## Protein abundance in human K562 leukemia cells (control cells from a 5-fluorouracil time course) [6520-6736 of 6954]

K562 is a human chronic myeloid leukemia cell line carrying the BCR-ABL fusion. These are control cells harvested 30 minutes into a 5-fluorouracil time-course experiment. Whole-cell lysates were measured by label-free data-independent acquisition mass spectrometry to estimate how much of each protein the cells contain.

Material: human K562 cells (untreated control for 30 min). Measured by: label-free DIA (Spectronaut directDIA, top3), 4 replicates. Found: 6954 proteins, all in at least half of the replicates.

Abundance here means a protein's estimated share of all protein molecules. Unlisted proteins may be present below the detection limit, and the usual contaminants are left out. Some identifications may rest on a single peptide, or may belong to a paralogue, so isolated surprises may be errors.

CENPL, Centromere protein L  2 ppm
CBX2, Chromobox protein homolog 2  2 ppm
PLCL2, Inactive phospholipase C-like protein 2  2 ppm
LYSMD3, LysM and putative peptidoglycan-binding domain-containing protein 3  2 ppm
MSL2, E3 ubiquitin-protein ligase MSL2  1.9 ppm
ZSCAN25, Zinc finger and SCAN domain-containing protein 25  1.9 ppm
PAQR3, Progestin and adipoQ receptor family member 3  1.9 ppm
STRADA, STE20-related kinase adapter protein alpha  1.9 ppm
RBM23, Probable RNA-binding protein 23  1.9 ppm
ADAT1, tRNA-specific adenosine deaminase 1  1.9 ppm
DESI2, Deubiquitinase DESI2  1.9 ppm
E2F3, Transcription factor E2F3  1.9 ppm
KIFAP3, Kinesin-associated protein 3  1.9 ppm
NFIA, Nuclear factor 1 A-type  1.9 ppm
LMBRD2, G-protein coupled receptor-associated protein LMBRD2  1.9 ppm
TBC1D20, TBC1 domain family member 20  1.9 ppm
ACTR5, Actin-related protein 5  1.9 ppm
TUBE1, Tubulin epsilon chain  1.9 ppm
PTP4A3, Protein tyrosine phosphatase type IVA 3  1.9 ppm
PARP4, Protein mono-ADP-ribosyltransferase PARP4  1.9 ppm
FAIM, Fas apoptotic inhibitory molecule 1  1.9 ppm
BORA, Protein aurora borealis  1.9 ppm
TNFRSF10B, Tumor necrosis factor receptor superfamily member 10B  1.9 ppm
VMA22, Vacuolar ATPase assembly protein VMA22  1.9 ppm
PIAS2/PIAS3, E3 SUMO-protein ligase PIAS2  1.9 ppm
ICE1, Little elongation complex subunit 1  1.8 ppm
PITX1, Pituitary homeobox 1  1.8 ppm
DNAJB2, DnaJ homolog subfamily B member 2  1.8 ppm
ATP8B2, Phospholipid-transporting ATPase ID  1.8 ppm
WDR83, WD repeat domain-containing protein 83  1.8 ppm
ARHGAP19, Rho GTPase-activating protein 19  1.8 ppm
CDC37L1, Hsp90 co-chaperone Cdc37-like 1  1.8 ppm
TMEM41A, Transmembrane protein 41A  1.8 ppm
ADARB1, Double-stranded RNA-specific editase 1  1.8 ppm
DGKZ, Diacylglycerol kinase zeta  1.8 ppm
ADAT2, tRNA-specific adenosine deaminase 2  1.8 ppm
MAN1A1, Mannosyl-oligosaccharide 1,2-alpha-mannosidase IA  1.8 ppm
DHRSX, Polyprenol dehydrogenase  1.8 ppm
ABCA3, Phospholipid-transporting ATPase ABCA3  1.8 ppm
RFXANK, DNA-binding protein RFXANK  1.8 ppm
MAPK12, Mitogen-activated protein kinase 12  1.8 ppm
RFX5, DNA-binding protein RFX5  1.8 ppm
LMBRD1, Lysosomal cobalamin transport escort protein LMBD1  1.8 ppm
ARHGEF39, Rho guanine nucleotide exchange factor 39  1.8 ppm
SSBP2, Single-stranded DNA-binding protein 2  1.8 ppm
CDKN1C, Cyclin-dependent kinase inhibitor 1C  1.8 ppm
CHTF8, Chromosome transmission fidelity protein 8 homolog  1.8 ppm
TUBGCP6, Gamma-tubulin complex component 6  1.8 ppm
CDR2, Cerebellar degeneration-related protein 2  1.8 ppm
ANAPC11, Anaphase-promoting complex subunit 11  1.8 ppm
FEZ2, Fasciculation and elongation protein zeta-2  1.8 ppm
PPP1R14C, Protein phosphatase 1 regulatory subunit 14C  1.7 ppm
PANK2, Pantothenate kinase 2, mitochondrial  1.7 ppm
ZNF275, Zinc finger protein 275  1.7 ppm
PSEN2, Presenilin-2  1.7 ppm
SACS, Sacsin  1.7 ppm
TSPAN31, Tetraspanin-31  1.7 ppm
SLC36A1, Proton-coupled amino acid transporter 1  1.7 ppm
KIAA1191, Putative monooxygenase p33MONOX  1.7 ppm
RBM20, RNA-binding protein 20  1.7 ppm
PTPN6, Tyrosine-protein phosphatase non-receptor type 6  1.7 ppm
THAP4, Peroxynitrite isomerase THAP4  1.7 ppm
RNF115, E3 ubiquitin-protein ligase RNF115  1.7 ppm
TCEANC2, Transcription elongation factor A N-terminal and central domain-containing protein 2  1.7 ppm
SOS1, Son of sevenless homolog 1  1.7 ppm
MED13, Mediator of RNA polymerase II transcription subunit 13  1.7 ppm
ARHGAP21, Rho GTPase-activating protein 21  1.7 ppm
PRR14, Proline-rich protein 14  1.7 ppm
DIXDC1, Dixin  1.7 ppm
MARF1, Meiosis regulator and mRNA stability factor 1  1.7 ppm
TMEM131, Transmembrane protein 131  1.7 ppm
ESCO2, N-acetyltransferase ESCO2  1.7 ppm
TMEM35B, Transmembrane protein 35B  1.7 ppm
HEATR5A, HEAT repeat-containing protein 5A  1.7 ppm
PRKCE, Protein kinase C epsilon type  1.7 ppm
GTPBP6, Putative GTP-binding protein 6  1.7 ppm
SLC29A2, Equilibrative nucleoside transporter 2  1.6 ppm
SPG11, Spatacsin  1.6 ppm
TMEM87B, Transmembrane protein 87B  1.6 ppm
QRICH2, Glutamine-rich protein 2  1.6 ppm
CCDC32, Coiled-coil domain-containing protein 32  1.6 ppm
FANCB, Fanconi anemia group B protein  1.6 ppm
JARID2, Protein Jumonji  1.6 ppm
MED31, Mediator of RNA polymerase II transcription subunit 31  1.6 ppm
IFT22, Intraflagellar transport protein 22 homolog  1.6 ppm
C3, Complement C3  1.6 ppm
FAM114A1, Protein NOXP20  1.6 ppm
ARHGAP8, Rho GTPase-activating protein 8  1.6 ppm
RCOR2, REST corepressor 2  1.6 ppm
TIGD2, Tigger transposable element-derived protein 2  1.6 ppm
NRBP2, Nuclear receptor-binding protein 2  1.6 ppm
GLIPR2, Golgi-associated plant pathogenesis-related protein 1  1.6 ppm
B4GALT7, Beta-1,4-galactosyltransferase 7  1.6 ppm
SIK2, Serine/threonine-protein kinase SIK2  1.6 ppm
MFSD12, Major facilitator superfamily domain-containing protein 12  1.6 ppm
KMT5C, Histone-lysine N-methyltransferase KMT5C  1.6 ppm
POGK, Pogo transposable element with KRAB domain  1.6 ppm
SLC50A1, Sugar transporter SWEET1  1.6 ppm
TRMT10A, tRNA methyltransferase 10 homolog A  1.6 ppm
NIPA1, Magnesium transporter NIPA1  1.6 ppm
FNTB, Protein farnesyltransferase subunit beta  1.6 ppm
LINC00471, Putative uncharacterized protein encoded by LINC00471  1.6 ppm
CRYBA2, Beta-crystallin A2  1.6 ppm
KPNA5, Importin subunit alpha-6  1.6 ppm
SNAP47, Synaptosomal-associated protein 47  1.5 ppm
NEFH, Neurofilament heavy polypeptide  1.5 ppm
PACC1, Proton-activated chloride channel  1.5 ppm
AFMID, Kynurenine formamidase  1.5 ppm
ZMIZ2, Zinc finger MIZ domain-containing protein 2  1.5 ppm
CERCAM, Inactive glycosyltransferase 25 family member 3  1.5 ppm
ZNF121, Zinc finger protein 121  1.5 ppm
NR2C2, Nuclear receptor subfamily 2 group C member 2  1.5 ppm
ZNF384, Zinc finger protein 384  1.5 ppm
LIN52, Protein lin-52 homolog  1.5 ppm
RIMS2, Regulating synaptic membrane exocytosis protein 2  1.5 ppm
CSPP1, Centrosome and spindle pole-associated protein 1  1.5 ppm
ZNF48, Zinc finger protein 48  1.5 ppm
ZNF273, Zinc finger protein 273  1.5 ppm
S100PBP, S100P-binding protein  1.5 ppm
IFT88, Intraflagellar transport protein 88 homolog  1.5 ppm
CTIF, CBP80/20-dependent translation initiation factor  1.5 ppm
ZNF526, Zinc finger protein 526  1.5 ppm
LHX5, LIM/homeobox protein Lhx5  1.5 ppm
GORAB, RAB6-interacting golgin  1.5 ppm
KANSL1, KAT8 regulatory NSL complex subunit 1  1.5 ppm
FBXO2, F-box only protein 2  1.5 ppm
C22orf39, Synaptic plasticity regulator PANTS  1.4 ppm
PLEKHO2, Pleckstrin homology domain-containing family O member 2  1.4 ppm
MBTD1, MBT domain-containing protein 1  1.4 ppm
PRKACB, cAMP-dependent protein kinase catalytic subunit beta  1.4 ppm
UHRF2, E3 ubiquitin-protein ligase UHRF2  1.4 ppm
ASH1L, Histone-lysine N-methyltransferase ASH1L  1.4 ppm
LIPT1, Lipoyl amidotransferase LIPT1, mitochondrial  1.4 ppm
DLEU1, Leukemia-associated protein 1  1.4 ppm
AP5M1, AP-5 complex subunit mu-1  1.4 ppm
OXLD1, Oxidoreductase-like domain-containing protein 1  1.4 ppm
SIDT2, SID1 transmembrane family member 2  1.4 ppm
FMNL3, Formin-like protein 3  1.4 ppm
JUNB, Transcription factor JunB  1.4 ppm
AEBP2, Zinc finger protein AEBP2  1.4 ppm
RPUSD3, Mitochondrial mRNA pseudouridine synthase RPUSD3  1.4 ppm
TAF1L, Transcription initiation factor TFIID subunit 1-like  1.4 ppm
CLCN6, H(+)/Cl(-) exchange transporter 6  1.4 ppm
CHCHD7, Coiled-coil-helix-coiled-coil-helix domain-containing protein 7  1.4 ppm
EGR3, Early growth response protein 3  1.4 ppm
CNEP1R1, Nuclear envelope phosphatase-regulatory subunit 1  1.4 ppm
ZNF217, Zinc finger protein 217  1.4 ppm
MRPL30, Large ribosomal subunit protein uL30m  1.4 ppm
FAM111A, Serine protease FAM111A  1.3 ppm
NCOA6, Nuclear receptor coactivator 6  1.3 ppm
MCPH1, Microcephalin  1.3 ppm
TRMT61A, tRNA (adenine(58)-N(1))-methyltransferase catalytic subunit TRMT61A  1.3 ppm
PARP16, Protein mono-ADP-ribosyltransferase PARP16  1.3 ppm
C15orf39, Uncharacterized protein C15orf39  1.3 ppm
ZFPM1, Zinc finger protein ZFPM1  1.3 ppm
RPL22L1, Ribosomal protein eL22-like  1.3 ppm
TBC1D31, TBC1 domain family member 31  1.3 ppm
LDLR, Low-density lipoprotein receptor  1.3 ppm
RAI1, Retinoic acid-induced protein 1  1.3 ppm
TECPR1, Tectonin beta-propeller repeat-containing protein 1  1.3 ppm
KAT5, Histone acetyltransferase KAT5  1.3 ppm
ABHD13, Protein ABHD13  1.3 ppm
MYH14, Myosin-14  1.3 ppm
PEX16, Peroxisomal membrane protein PEX16  1.3 ppm
LRRC8E, Volume-regulated anion channel subunit LRRC8E  1.3 ppm
RFNG, Beta-1,3-N-acetylglucosaminyltransferase radical fringe  1.3 ppm
SLC12A7, Solute carrier family 12 member 7  1.3 ppm
KDM6A, Lysine-specific demethylase 6A  1.3 ppm
H6PD, GDH/6PGL endoplasmic bifunctional protein  1.3 ppm
LAMB2, Laminin subunit beta-2  1.3 ppm
OGFOD2, 2-oxoglutarate and iron-dependent oxygenase domain-containing protein 2  1.2 ppm
ODF2, Outer dense fiber protein 2  1.2 ppm
GLRX2, Glutaredoxin-2, mitochondrial  1.2 ppm
FOXD4L1, Forkhead box protein D4-like 1  1.2 ppm
DYNC2LI1, Cytoplasmic dynein 2 light intermediate chain 1  1.2 ppm
FNBP1L, Formin-binding protein 1-like  1.2 ppm
AGTPBP1, Cytosolic carboxypeptidase 1  1.2 ppm
FANCG, Fanconi anemia group G protein  1.2 ppm
EDARADD, Ectodysplasin-A receptor-associated adapter protein  1.2 ppm
ST7L/ST7, Suppressor of tumorigenicity 7 protein-like  1.2 ppm
HHEX, Hematopoietically-expressed homeobox protein HHEX  1.2 ppm
KDM8, Bifunctional peptidase and arginyl-hydroxylase JMJD5  1.2 ppm
NAB2, NGFI-A-binding protein 2  1.2 ppm
PABIR2, PABIR family member 2  1.2 ppm
BCL2, Apoptosis regulator Bcl-2  1.2 ppm
MPDZ, Multiple PDZ domain protein  1.2 ppm
KIF5A, Kinesin heavy chain isoform 5A  1.2 ppm
LYL1, Protein lyl-1  1.2 ppm
OFD1, Centriole and centriolar satellite protein OFD1  1.2 ppm
NUBPL, Iron-sulfur cluster transfer protein NUBPL  1.2 ppm
ENOX2, Ecto-NOX disulfide-thiol exchanger 2  1.2 ppm
SEMA7A, Semaphorin-7A  1.2 ppm
PRKAB2, 5'-AMP-activated protein kinase subunit beta-2  1.2 ppm
SMTN, Smoothelin  1.2 ppm
SIX5, Homeobox protein SIX5  1.2 ppm
MIIP, Migration and invasion-inhibitory protein  1.2 ppm
BARD1, BRCA1-associated RING domain protein 1  1.2 ppm
ANKRD50, Ankyrin repeat domain-containing protein 50  1.2 ppm
BEND3, BEN domain-containing protein 3  1.2 ppm
MYSM1, Deubiquitinase MYSM1  1.1 ppm
ZNHIT1, Zinc finger HIT domain-containing protein 1  1.1 ppm
FCHSD1, F-BAR and double SH3 domains protein 1  1.1 ppm
TEDC2, Tubulin epsilon and delta complex protein 2  1.1 ppm
ITM2B, Integral membrane protein 2B  1.1 ppm
C2orf69, Mitochondrial protein C2orf69  1.1 ppm
CC2D2B, Protein CC2D2B  1.1 ppm
BICRA, BRD4-interacting chromatin-remodeling complex-associated protein  1.1 ppm
PIGO, GPI ethanolamine phosphate transferase 3, catalytic subunit  1.1 ppm
ANTXR2, Anthrax toxin receptor 2  1.1 ppm
MIDEAS, Mitotic deacetylase-associated SANT domain protein  1.1 ppm
LRRC8D, Volume-regulated anion channel subunit LRRC8D  1.1 ppm
CACUL1, CDK2-associated and cullin domain-containing protein 1  1.1 ppm
ABITRAM, Protein Abitram  1.1 ppm
HEXIM2, Protein HEXIM2  1.1 ppm
TMEM141, Transmembrane protein 141  1.1 ppm
MSH5, MutS protein homolog 5  1.1 ppm
RNF13, E3 ubiquitin-protein ligase RNF13  1.1 ppm